I79_000830, Trifunctional purine biosynthetic protein adenosine-3 in Cricetulus griseus

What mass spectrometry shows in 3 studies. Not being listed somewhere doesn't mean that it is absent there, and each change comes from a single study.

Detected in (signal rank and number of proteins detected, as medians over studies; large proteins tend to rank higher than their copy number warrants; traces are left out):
CHO cells: no. 120 of 1100 (1 study)
V79 cells: no. 210 of 2200 (1 study)

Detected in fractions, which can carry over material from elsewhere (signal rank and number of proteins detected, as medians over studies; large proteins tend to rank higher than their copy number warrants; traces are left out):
CHO cells, subcellular fractions pooled: no. 310 of 4600 (1 study)